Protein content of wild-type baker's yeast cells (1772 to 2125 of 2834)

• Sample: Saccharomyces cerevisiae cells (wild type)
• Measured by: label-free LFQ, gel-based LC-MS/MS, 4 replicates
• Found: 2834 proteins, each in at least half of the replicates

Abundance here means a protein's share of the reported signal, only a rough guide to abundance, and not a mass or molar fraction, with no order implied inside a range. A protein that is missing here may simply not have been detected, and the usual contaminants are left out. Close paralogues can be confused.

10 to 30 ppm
• ABD1
• ABZ1
• ACL4
• ADH2
• ADI1
• AFG1
• AFG3
• AIF1
• AIM21
• AKL1
• ALG1
• ALG5
• ALG9
• ALY1
• ANB1
• ANT1
• APN1
• ASG1
• AST1
• ATP14
• BET4
• BIM1
• BNA1
• BNA4
• BNI1
• BNI5
• BOI2
• BPT1
• BUD22
• BUD27
• BUD6
• BUL1
• CAB3
• CAB5
• CAK1
• CBP6
• CDC14
• CDC31
• CDC50
• CGI121
• CNB1
• COA1
• COG4
• COG5
• COG8
• COQ1
• COQ11
• COQ8
• COX20
• COX4
• CRH1
• CTK1
• CUE5
• CUS1
• CWH43
• DAP1
• DBP7
• DBP8
• DCS2
• DEG1
• DFR1
• DNF1
• DPB4
• ECM25
• EDC1
• EFM4
• EMC10
• ENT2
• ERG7
• ERP3
• ERV29
• FAP7
• FAR8
• FET5
• FMN1
• FMS1
• FPR2
• FYV7
• GAL11
• GAS3
• GAS5
• GCD10
• GCD14
• GDE1
• GEA1
• GET1
• GIP3
• GLC3
• GLC8
• GOS1
• GPA1
• GPI16
• GRH1
• GRX5
• GRX6
• GRX8
• GTT3
• GYP5
• GYP6
• HEM4
• HLJ1
• HRD3
• HSE1
• HSH155
• HSL7
• HSU1
• HTZ1
• ICP55
• IES1
• IKI1
• IML2
• IMP4
• INP52
• IOC2
• ISC1
• ISW2
• JIP5
• KAE1
• KAP114
• KEI1
• KEL3
• LAA1
• LAG1
• LCB4
• LEM3
• LEO1
• LIP1
• LSB5
• LSM2
• MAK11
• MCM2
• MCM5
• MCT1
• MCX1
• MDE1
• MDG1
• MDH2
• MET13
• MET3
• MFT1
• MGR1
• MIA40
• MIC19
• MIC26
• MLC2
• MNL2
• MON2
• MOT1
• MOT2
• MPD1
• MRP20
• MRP51
• MRP7
• MRPL1
• MRPL10
• MRPL13
• MRPL15
• MRPL16
• MRPL17
• MRPL24
• MRPL36
• MRPL39
• MRPL49
• MRPL7
• MRPS17
• MRPS5
• MRPS9
• MSL5
• MVP1
• MYO4
• NAM9
• NAS2
• NBA1
• NDC1
• NGL2
• NMD5
• NNR1
• NNR2
• NUF2
• NUP53
• NYV1
• ODC2
• OM45
• OST5
• OTU2
• PAC10
• PAH1
• PAM1
• PAN2
• PAN3
• PAP2
• PBA1
• PBP2
• PDC5
• PEP8
• PEX19
• PFD1
• PGA2
• PGC1
• PHO4
• PIK1
• PIN3
• PKC1
• PMT4
• POL12
• POM34
• POS5
• PPA2
• PPH22/PPH21
• PRP6
• PRP8
• PSD1
• PSK1
• PTP1
• RAV1
• RCN2
• RCO1
• RCY1
• RDL2
• RGD1
• RIP1
• RMD9
• RNT1
• RPB9
• RPC17
• RPC19
• RPF1
• RPM2
• RPN13
• RPP1
• RRP15
• RRP8
• RRS1
• RSC6
• RSM24
• RSM26
• RSM28
• RTT107
• RXT2
• RXT3
• SAP185
• SCJ1
• SCT1
• SCW4
• SDS23
• SDS24
• SDT1
• SEC1
• SEC5
• SEC6
• SED4
• SET5
• SGD1
• SHR3
• SIL1
• SIM1
• SIT4
• SKN7
• SKY1
• SLF1
• SLH1
• SLK19
• SMY1
• SMY2
• SNC1
• SNF2
• SNT1
• SNU66
• SNX4
• SOL1
• SPC2
• SPC3
• SRB2
• SRB4
• SRB6
• SRC1
• STB3
• STE12
• STT4
• SUR7
• SWI3
• SYO1
• TAF10
• TAH18
• TAO3
• TAP42
• TAT1
• TFB1
• TFC1
• THI80
• TIM54
• TIP20
• TLG1
• TMA64
• TOH1
• TOR1
• TPM2
• TRM9
• TRS120
• TRS130
• TVP18
• TVP23
• UBP10
• UBP14
• URE2
• URH1
• URK1
• UTH1
• UTR2
• VAC14
• VMS1
• VOA1
• VPH2
• VPS17
• VPS35
• VTC5
• WHI3
• WTM2
• XKS1
• XPT1
• YAP1
• YBP1
• YCK3
• YCR051W
• YCR090C
• YDL144C
• YDR391C
• YEH1
• YER010C
• YGL140C
• YGL159W
• YGR026W
• YGR117C
• YGR250C
• YGR266W
• YHR045W
• YHR127W
• YJR142W
• YKL063C
• YKL069W
• YLR126C
• YMC1
• YML082W
• YML131W
• YMR090W
• YMR196W
• YNL015W
• YNL115C
• YPR114W
• YPR147C
• YPT32
• YPT6
• YRB30
• YSH1